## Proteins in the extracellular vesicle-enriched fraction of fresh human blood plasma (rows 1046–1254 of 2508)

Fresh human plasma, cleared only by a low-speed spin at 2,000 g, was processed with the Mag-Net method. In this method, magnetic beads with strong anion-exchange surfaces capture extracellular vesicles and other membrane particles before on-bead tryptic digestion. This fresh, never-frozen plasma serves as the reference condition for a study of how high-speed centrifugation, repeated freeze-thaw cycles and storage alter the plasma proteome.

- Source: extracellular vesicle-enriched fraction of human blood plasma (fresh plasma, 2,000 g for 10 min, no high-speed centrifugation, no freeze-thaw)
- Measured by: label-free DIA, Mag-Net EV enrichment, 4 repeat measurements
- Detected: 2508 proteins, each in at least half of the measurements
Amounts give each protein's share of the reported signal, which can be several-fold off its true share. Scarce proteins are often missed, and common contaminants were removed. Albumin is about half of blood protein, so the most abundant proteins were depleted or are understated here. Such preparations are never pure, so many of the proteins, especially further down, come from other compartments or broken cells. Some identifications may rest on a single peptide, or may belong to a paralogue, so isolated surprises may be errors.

- Rho guanine nucleotide exchange factor 12 (ARHGEF12)  31 ppm, usual location: cytoplasm and membrane
- Enoyl-CoA delta isomerase 1, mitochondrial (ECI1)  31 ppm, usual location: mitochondrion
- Guanine nucleotide-exchange factor SEC12 (PREB)  31 ppm, usual location: endoplasmic reticulum and nucleus
- Histone H1.4 (H1-4)  31 ppm, usual location: nucleus and chromosome
- Protein phosphatase 1 regulatory subunit 7 (PPP1R7)  31 ppm, usual location: nucleus
- Triosephosphate isomerase (TPI1)  31 ppm, usual location: cytoplasm
- Myotrophin (MTPN)  31 ppm, usual location: cytoplasm and nucleus
- Catalase (CAT)  31 ppm, usual location: peroxisome
- Activated RNA polymerase II transcriptional coactivator p15 (SUB1)  31 ppm, usual location: nucleus
- Transportin-1 (TNPO1)  30 ppm, usual location: cytoplasm and nucleus
- Receptor-type tyrosine-protein phosphatase gamma (PTPRG)  30 ppm, usual location: membrane
- Ras-related protein Rap-2c (RAP2C)  30 ppm, usual location: cytoplasm and recycling endosome membrane
- Inhibin beta C chain (INHBC)  30 ppm, usual location: secreted
- Cortactin-binding protein 2 (CTTNBP2)  30 ppm, usual location: cytoplasm and cell cortex
- Cathepsin W (CTSW)  30 ppm, usual location: endoplasmic reticulum
- Annexin A11 (ANXA11)  30 ppm, usual location: cytoplasm and melanosome
- Eukaryotic translation initiation factor 3 subunit K (EIF3K)  30 ppm, usual location: nucleus and cytoplasm
- Nascent polypeptide-associated complex subunit alpha, muscle-specific form (NACA)  30 ppm, usual location: cytoplasm and nucleus
- Regulator of G-protein signaling 19 (RGS19)  30 ppm, seen in 3 of 4, usual location: membrane
- Huntingtin (HTT)  30 ppm, usual location: cytoplasm and nucleus
- DnaJ homolog subfamily B member 6 (DNAJB6)  30 ppm, usual location: cytoplasm and perinuclear region
- Isovaleryl-CoA dehydrogenase, mitochondrial (IVD)  30 ppm, usual location: mitochondrion
- MAP kinase-activating death domain protein (MADD)  30 ppm, usual location: cell membrane and cytoplasm
- Dolichol-phosphate mannosyltransferase subunit 1 (DPM1)  30 ppm, usual location: endoplasmic reticulum
- Reticulon-4 receptor-like 2 (RTN4RL2)  30 ppm, usual location: cell membrane and membrane raft
- GAS2-like protein 1 (GAS2L1)  30 ppm, usual location: cytoplasm and cytoskeleton
- Ras-related protein Rab-18 (RAB18)  30 ppm, usual location: endoplasmic reticulum and Golgi
- GTP-binding protein Rheb (RHEB)  30 ppm, usual location: endomembrane system and lysosome
- Calcium-binding and coiled-coil domain-containing protein 1 (CALCOCO1)  30 ppm, usual location: cytoplasm and nucleus
- Gamma-soluble NSF attachment protein (NAPG)  30 ppm, usual location: membrane and Golgi
- Mitochondrial carrier homolog 2 (MTCH2)  30 ppm, usual location: mitochondrion
- Tyrosine-protein kinase FRK (FRK)  30 ppm, usual location: cytoplasm and nucleus
- GTPase-activating protein and VPS9 domain-containing protein 1 (GAPVD1)  29 ppm, usual location: membrane and endosome
- Armadillo repeat-containing X-linked protein 3 (ARMCX3)  29 ppm, usual location: mitochondrion and cytoplasm
- Leucine--tRNA ligase, cytoplasmic (LARS1)  29 ppm, usual location: cytoplasm
- Unconventional myosin-Ic (MYO1C)  29 ppm, usual location: cytoplasm and nucleus
- Endoplasmic reticulum-Golgi intermediate compartment protein 1 (ERGIC1)  29 ppm, usual location: endoplasmic reticulum and Golgi
- Cytohesin-2 (CYTH2)  29 ppm, usual location: cell membrane and cytoplasm
- Retinol-binding protein 4 (RBP4)  29 ppm, usual location: secreted
- FYVE, RhoGEF and PH domain-containing protein 3 (FGD3)  29 ppm, usual location: cytoplasm and cytoskeleton
- Serine/threonine-protein kinase 4 (STK4)  29 ppm, usual location: cytoplasm and nucleus
- Leukotriene C4 synthase (LTC4S)  29 ppm, usual location: nucleus and endoplasmic reticulum
- NF-kappa-B essential modulator (IKBKG)  29 ppm, usual location: cytoplasm and nucleus
- Toll-interacting protein (TOLLIP)  29 ppm, usual location: cytoplasm and endosome
- NADH dehydrogenase [ubiquinone] 1 alpha subcomplex subunit 10, mitochondrial (NDUFA10)  29 ppm, usual location: mitochondrion
- Inactive hydroxysteroid dehydrogenase-like protein 1 (HSDL1)  29 ppm, usual location: mitochondrion
- Proprotein convertase subtilisin/kexin type 6 (PCSK6)  29 ppm, usual location: secreted and endoplasmic reticulum
- 26S proteasome regulatory subunit 6A (PSMC3)  29 ppm, usual location: cytoplasm and nucleus
- E3 ubiquitin-protein ligase HECTD3 (HECTD3)  29 ppm, usual location: cytoplasm and perinuclear region
- RUN and FYVE domain-containing protein 1 (RUFY1)  29 ppm, usual location: early endosome membrane
- Serine/threonine-protein kinase OSR1 (OXSR1)  29 ppm, usual location: cytoplasm
- CTP synthase 1 (CTPS1)  29 ppm, usual location: cytoplasm and cytosol
- ADP-ribosylation factor 4 (ARF4)  29 ppm, usual location: Golgi and membrane
- Mothers against decapentaplegic homolog 9 (SMAD9/SMAD3/SMAD2)  29 ppm, usual location: cytoplasm and nucleus
- COP9 signalosome complex subunit 3 (COPS3)  28 ppm, usual location: cytoplasm and nucleus
- Acetyl-coenzyme A synthetase 2-like, mitochondrial (ACSS1)  28 ppm, usual location: mitochondrion
- Proteasome subunit beta type-2 (PSMB2)  28 ppm, usual location: cytoplasm and nucleus
- Brefeldin A-inhibited guanine nucleotide-exchange protein 1 (ARFGEF1)  28 ppm, usual location: cytoplasm and perinuclear region
- Neurabin-2 (PPP1R9B)  28 ppm, usual location: cytoplasm and cytoskeleton
- Fructosamine-3-kinase (FN3K)  28 ppm
- Glucose-6-phosphate isomerase (GPI)  28 ppm, usual location: cytoplasm and secreted
- Small ribosomal subunit protein uS3 (RPS3)  28 ppm, usual location: cytoplasm and nucleus
- Plasminogen receptor (KT) (PLGRKT)  28 ppm, usual location: cell membrane
- Large proline-rich protein BAG6 (BAG6)  28 ppm, usual location: cytoplasm and cytosol
- Eukaryotic translation initiation factor 3 subunit D (EIF3D)  28 ppm, usual location: cytoplasm
- Lysosome-associated membrane glycoprotein 1 (LAMP1)  28 ppm, usual location: lysosome and endosome membrane
- Protein phosphatase 1A (PPM1A)  28 ppm, usual location: nucleus and cytoplasm
- Calcium uptake protein 2, mitochondrial (MICU2)  28 ppm, usual location: mitochondrion
- Cytochrome c1, heme protein, mitochondrial (CYC1)  28 ppm, usual location: mitochondrion
- Short-chain specific acyl-CoA dehydrogenase, mitochondrial (ACADS)  28 ppm, usual location: mitochondrion
- Galectin-related protein (LGALSL)  28 ppm
- Fructose-bisphosphate aldolase C (ALDOC)  28 ppm
- Perilipin-3 (PLIN3)  27 ppm, usual location: lipid droplet and endosome membrane
- Malate dehydrogenase, cytoplasmic (MDH1)  27 ppm, usual location: cytoplasm and cytosol
- Dedicator of cytokinesis protein 10 (DOCK10)  27 ppm, usual location: nucleus and cytoplasm
- Superkiller complex protein 3 (SKIC3)  27 ppm, usual location: cytoplasm and nucleus
- Serine/threonine-protein kinase PAK 2 (PAK2)  27 ppm, usual location: cytoplasm and nucleus
- RAB11-binding protein RELCH (RELCH)  27 ppm, usual location: recycling endosome and Golgi
- COP9 signalosome complex subunit 4 (COPS4)  27 ppm, usual location: cytoplasm and nucleus
- Rho GDP-dissociation inhibitor 1 (ARHGDIA)  27 ppm, usual location: cytoplasm
- E3 ubiquitin-protein ligase UBR4 (UBR4)  27 ppm, usual location: cytoplasm and cytoskeleton
- Type 2 lactosamine alpha-2,3-sialyltransferase (ST3GAL6)  27 ppm, usual location: Golgi
- AP-1 complex subunit mu-1 (AP1M1)  27 ppm, usual location: Golgi and cytoplasmic vesicle
- eIF5-mimic protein 2 (BZW1)  27 ppm
- Protein PMS2CL (PMS2CL)  27 ppm
- Ubiquitin-conjugating enzyme E2 J1 (UBE2J1)  27 ppm, usual location: endoplasmic reticulum
- Serine/arginine-rich splicing factor 3 (SRSF3)  27 ppm, usual location: nucleus and cytoplasm
- CKLF-like MARVEL transmembrane domain-containing protein 3 (CMTM3)  27 ppm, usual location: membrane
- Aspartate--tRNA ligase, cytoplasmic (DARS1)  27 ppm, usual location: cytoplasm and cytosol
- Constitutive coactivator of PPAR-gamma-like protein 1 (FAM120A)  27 ppm, usual location: cytoplasm and cell membrane
- Glutaminase kidney isoform, mitochondrial (GLS)  27 ppm, usual location: mitochondrion and cytoplasm
- Eukaryotic translation initiation factor 3 subunit B (EIF3B)  27 ppm, usual location: cytoplasm and stress granule
- Aflatoxin B1 aldehyde reductase member 2 (AKR7A2)  27 ppm, usual location: mitochondrion and Golgi
- Alpha-(1,6)-fucosyltransferase (FUT8)  27 ppm, usual location: Golgi
- Protein 4.1 (EPB41)  27 ppm, usual location: cytoplasm and cytoskeleton
- NADH dehydrogenase [ubiquinone] 1 subunit C2 (NDUFC2)  27 ppm, seen in 3 of 4, usual location: mitochondrion
- HLA class I histocompatibility antigen, B alpha chain (HLA-B)  27 ppm, usual location: cell membrane and endoplasmic reticulum
- Immunoglobulin lambda variable 2-14 (IGLV2-14)  26 ppm, usual location: secreted and cell membrane
- Neurogranin (NRGN)  26 ppm
- Tetranectin (CLEC3B)  26 ppm, usual location: secreted
- Striatin-3 (STRN3)  26 ppm, usual location: cytoplasm and membrane
- Protein-tyrosine sulfotransferase 2 (TPST2)  26 ppm, usual location: Golgi
- Microtubule-associated protein 1A (MAP1A)  26 ppm, usual location: cytoplasm and cytoskeleton
- FHF complex subunit HOOK interacting protein 2A (FHIP2A)  26 ppm
- Probable ATP-dependent RNA helicase DDX47 (DDX47)  26 ppm, usual location: nucleus and nucleolus
- Protein Niban 1 (NIBAN1)  26 ppm, usual location: cytoplasm and membrane
- Plasminogen activator inhibitor 1 (SERPINE1)  26 ppm, usual location: secreted
- Ras-related protein Rab-13 (RAB13)  26 ppm, usual location: cell membrane and cytoplasmic vesicle membrane
- Apolipoprotein B receptor (APOBR)  26 ppm, usual location: cell membrane
- Vacuolar protein sorting-associated protein 52 homolog (VPS52)  26 ppm, usual location: Golgi and endosome membrane
- Endoplasmic reticulum resident protein 29 (ERP29)  26 ppm, usual location: endoplasmic reticulum and melanosome
- Vacuolar protein sorting-associated protein 51 homolog (VPS51)  26 ppm, usual location: Golgi and recycling endosome
- Neuroblast differentiation-associated protein AHNAK (AHNAK)  26 ppm, usual location: nucleus
- Protein-L-isoaspartate(D-aspartate) O-methyltransferase (PCMT1)  26 ppm, usual location: cytoplasm and cytosol
- Zinc finger ZZ-type and EF-hand domain-containing protein 1 (ZZEF1)  26 ppm
- 1-acyl-sn-glycerol-3-phosphate acyltransferase gamma (AGPAT3)  26 ppm, usual location: endoplasmic reticulum and nucleus
- 26S proteasome non-ATPase regulatory subunit 7 (PSMD7)  26 ppm
- Vesicle-fusing ATPase (NSF)  26 ppm, usual location: cytoplasm
- Sorting nexin-2 (SNX2)  26 ppm, usual location: early endosome membrane and cell projection
- Osteomodulin (OMD)  25 ppm, usual location: secreted and extracellular space
- ARF GTPase-activating protein GIT1 (GIT1)  25 ppm, usual location: cytoplasm and synapse
- Complement C1r subcomponent-like protein (C1RL)  25 ppm, usual location: secreted
- NSFL1 cofactor p47 (NSFL1C)  25 ppm, usual location: nucleus and Golgi
- Integrin alpha-2 (ITGA2)  25 ppm, usual location: membrane
- 5'-AMP-activated protein kinase subunit gamma-1 (PRKAG1)  25 ppm
- Vacuolar protein sorting-associated protein 26B (VPS26B)  25 ppm, usual location: cytoplasm and membrane
- Rab GTPase-activating protein 1 (RABGAP1)  25 ppm, usual location: cytoplasm and cytosol
- Macrophage colony-stimulating factor 1 receptor (CSF1R)  25 ppm, usual location: cell membrane
- Regulator of cell cycle RGCC (RGCC)  25 ppm, usual location: cytoplasm and nucleus
- Serine/threonine-protein kinase 26 (STK26)  25 ppm, usual location: cytoplasm and Golgi
- Thymidine kinase 2, mitochondrial (TK2)  25 ppm, usual location: mitochondrion
- Cathepsin D (CTSD)  25 ppm, usual location: lysosome and melanosome
- Sulfhydryl oxidase 1 (QSOX1)  25 ppm, usual location: Golgi and secreted
- Torsin-1A (TOR1A)  25 ppm, usual location: endoplasmic reticulum and nucleus
- Leucine-rich repeat-containing protein 47 (LRRC47)  25 ppm
- Transmembrane 9 superfamily member 3 (TM9SF3)  25 ppm, seen in 3 of 4, usual location: membrane
- Low affinity immunoglobulin gamma Fc region receptor II-a (FCGR2A/FCGR2C)  25 ppm, usual location: cell membrane
- Short transient receptor potential channel 6 (TRPC6)  25 ppm, usual location: cell membrane
- Tyrosine-protein phosphatase non-receptor type 1 (PTPN1)  25 ppm, usual location: endoplasmic reticulum
- CLIP-associating protein 2 (CLASP2)  25 ppm, usual location: cytoplasm and cytoskeleton
- AP-2 complex subunit alpha-1 (AP2A1)  25 ppm, usual location: cell membrane and membrane
- Succinate dehydrogenase [ubiquinone] flavoprotein subunit, mitochondrial (SDHA)  25 ppm, usual location: mitochondrion
- Sushi domain-containing protein 1 (SUSD1)  25 ppm, usual location: membrane
- Immunoglobulin lambda variable 3-19 (IGLV3-19)  25 ppm, usual location: secreted and cell membrane
- ATPase family AAA domain-containing protein 3B (ATAD3B)  24 ppm, usual location: mitochondrion
- Synaptic vesicle membrane protein VAT-1 homolog (VAT1)  24 ppm, usual location: cytoplasm and mitochondrion
- Glutamine amidotransferase-like class 1 domain-containing protein 3, mitochondrial (GATD3)  24 ppm, usual location: mitochondrion
- Annexin A7 (ANXA7)  24 ppm
- Mitochondrial proton/calcium exchanger protein (LETM1)  24 ppm, usual location: mitochondrion
- Germinal center-associated signaling and motility-like protein (GCSAML)  24 ppm
- COP9 signalosome complex subunit 2 (COPS2)  24 ppm, usual location: cytoplasm and nucleus
- Major facilitator superfamily domain-containing protein 6 (MFSD6)  24 ppm, usual location: membrane
- EH domain-containing protein 4 (EHD4)  24 ppm, usual location: early endosome membrane and recycling endosome membrane
- cGMP-dependent protein kinase 1 (PRKG1)  24 ppm, usual location: cytoplasm
- NADH-ubiquinone oxidoreductase 75 kDa subunit, mitochondrial (NDUFS1)  24 ppm, usual location: mitochondrion
- AP-2 complex subunit beta (AP2B1)  24 ppm, usual location: cell membrane and membrane
- NADH dehydrogenase [ubiquinone] iron-sulfur protein 3, mitochondrial (NDUFS3)  24 ppm, usual location: mitochondrion
- ATP-binding cassette sub-family B member 6 (ABCB6)  24 ppm, usual location: cell membrane and mitochondrion
- Cystatin-C (CST3)  24 ppm, usual location: secreted
- Specifically androgen-regulated gene protein (SARG)  24 ppm, usual location: cytoplasm
- CD40 ligand (CD40LG)  24 ppm, usual location: cell membrane and cell surface
- Endoplasmic reticulum resident protein 44 (ERP44)  24 ppm, usual location: endoplasmic reticulum
- Extracellular superoxide dismutase [Cu-Zn] (SOD3)  24 ppm, usual location: secreted and extracellular space
- Stonin-2 (STON2)  24 ppm, usual location: cytoplasm and membrane
- Actin-related protein 10 (ACTR10)  24 ppm, usual location: cytoplasm and cytoskeleton
- Dynactin subunit 3 (DCTN3)  24 ppm, usual location: cytoplasm and cytoskeleton
- Dynactin subunit 4 (DCTN4)  24 ppm, usual location: cytoplasm and cytoskeleton
- 26S proteasome non-ATPase regulatory subunit 14 (PSMD14)  24 ppm
- RIPOR family member 3 (RIPOR3)  24 ppm
- Ubiquitin-conjugating enzyme E2 N (UBE2N)  24 ppm, usual location: nucleus and cytoplasm
- Delta(3,5)-Delta(2,4)-dienoyl-CoA isomerase, mitochondrial (ECH1)  24 ppm, usual location: mitochondrion and peroxisome
- 26S proteasome regulatory subunit 4 (PSMC1)  24 ppm, usual location: cytoplasm and nucleus
- Glycogen phosphorylase, liver form (PYGL)  24 ppm, usual location: cytoplasm and cytosol
- Proteasome subunit beta type-6 (PSMB6)  24 ppm, usual location: cytoplasm and nucleus
- Long-chain-fatty-acid--CoA ligase 5 (ACSL5)  24 ppm, usual location: mitochondrion and endoplasmic reticulum
- Serine protease HTRA4 (HTRA4)  24 ppm, usual location: secreted
- V-type proton ATPase catalytic subunit A (ATP6V1A)  24 ppm, usual location: cytoplasm and cytosol
- Uncharacterized protein C1orf198 (C1orf198)  24 ppm, usual location: cytoplasm
- Catechol O-methyltransferase (COMT)  24 ppm, usual location: cytoplasm and cell membrane
- Serine/threonine-protein phosphatase 6 regulatory subunit 3 (PPP6R3)  23 ppm, usual location: cytoplasm and nucleus
- Alanine--tRNA ligase, cytoplasmic (AARS1)  23 ppm, usual location: cytoplasm and nucleus
- Rab3 GTPase-activating protein non-catalytic subunit (RAB3GAP2)  23 ppm, usual location: cytoplasm and endoplasmic reticulum
- Dystonin (DST)  23 ppm, usual location: cytoplasm and cytoskeleton
- Dynamin-like GTPase OPA1, mitochondrial (OPA1)  23 ppm, usual location: mitochondrion
- Unconventional myosin-IXb (MYO9B)  23 ppm, usual location: cytoplasm and cell cortex
- Mannosyl-oligosaccharide 1,2-alpha-mannosidase IA (MAN1A1)  23 ppm, usual location: Golgi
- Alpha-actinin-3 (ACTN3)  23 ppm
- Multimerin-2 (MMRN2)  23 ppm, usual location: secreted and extracellular space
- Inositol 1,4,5-triphosphate receptor associated 2 (IRAG2)  23 ppm, usual location: cytoplasm and endoplasmic reticulum
- E3 ubiquitin-protein ligase HUWE1 (HUWE1)  23 ppm, usual location: cytoplasm and nucleus
- Stabilizer of axonemal microtubules 4 (SAXO4)  23 ppm, usual location: cell projection and cilium
- Cytochrome b5 type B (CYB5B)  23 ppm, usual location: mitochondrion
- Ubiquitin carboxyl-terminal hydrolase 14 (USP14)  23 ppm, usual location: cytoplasm and cell membrane
- ATP-binding cassette sub-family F member 1 (ABCF1)  23 ppm, usual location: cytoplasm and nucleus
- Zinc finger protein 263 (ZNF263)  23 ppm, seen in 2 of 4, usual location: nucleus
- Septin-11 (SEPTIN11)  23 ppm, usual location: cytoplasm and cytoskeleton
- H(+)/Cl(-) exchange transporter 4 (CLCN4)  23 ppm, usual location: early endosome membrane and late endosome membrane
- ATP-binding cassette sub-family C member 4 (ABCC4)  23 ppm, usual location: basolateral cell membrane and apical cell membrane
- Transaldolase (TALDO1)  23 ppm, usual location: nucleus and cytoplasm
- Mitochondrial fission factor (MFF)  23 ppm, usual location: mitochondrion and peroxisome
- Secretory carrier-associated membrane protein 4 (SCAMP4)  23 ppm, seen in 3 of 4, usual location: membrane
- Diacylglycerol kinase gamma (DGKG)  23 ppm, usual location: membrane and cytoplasm
- Antigen peptide transporter 2 (TAP2)  23 ppm, usual location: endoplasmic reticulum
- Laminin subunit beta-1 (LAMB1)  23 ppm, usual location: secreted and extracellular space
- Mitochondrial inner membrane m-AAA protease component AFG3L2 (AFG3L2)  23 ppm, usual location: mitochondrion
- Tyrosine-protein kinase BTK (BTK)  23 ppm, usual location: cytoplasm and cell membrane
- Corticosteroid-binding globulin (SERPINA6)  23 ppm, usual location: secreted
- Myotubularin-related protein 12 (MTMR12)  23 ppm, usual location: cytoplasm and sarcoplasmic reticulum
- Antigen peptide transporter 1 (TAP1)  23 ppm, usual location: endoplasmic reticulum